**Fbxw8 – F-box/WD repeat-containing protein 8 in Rattus norvegicus**

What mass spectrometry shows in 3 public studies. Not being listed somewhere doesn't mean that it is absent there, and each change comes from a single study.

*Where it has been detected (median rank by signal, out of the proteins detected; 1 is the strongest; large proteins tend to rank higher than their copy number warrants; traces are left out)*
RCS cells | no. 1600 of 3400 (1 study)
heart primordium | no. 3200 of 7200 (1 study)
primitive heart tube | no. 3500 of 7100 (1 study)
bone marrow mesenchymal stromal cells | no. 3800 of 7300 (1 study)